## Homo sapiens SKOR2, SKI family transcriptional corepressor 2 [Q2VWA4]

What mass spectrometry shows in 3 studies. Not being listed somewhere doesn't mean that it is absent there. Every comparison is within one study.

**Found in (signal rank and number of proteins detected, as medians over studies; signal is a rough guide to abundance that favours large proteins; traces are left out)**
• SEM cells; rank 4700 of 8100 (1 study)
• COR-L24 cells; rank 5100 of 8500 (1 study)

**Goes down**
• CTCF degradation by IAA (48 h) vs untreated — human SEM B-cell acute lymphoblastic leukemia cells carrying an auxin-inducible degron on CTCF — 1.8× (n=3)

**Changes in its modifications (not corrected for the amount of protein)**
• S617 and/or S622 phosphorylation (Q2VWA4): DYRK1A(WT)-SFB overexpression vs parental — human RPE-1 retinal pigment epithelial cells — 3.5× lower (n=4)
• S617 and/or S622 phosphorylation (Q2VWA4): kinase-dead DYRK1A(K188R)-SFB vs wild-type DYRK1A-SFB overexpression — human RPE-1 retinal pigment epithelial cells — 4× higher (n=4)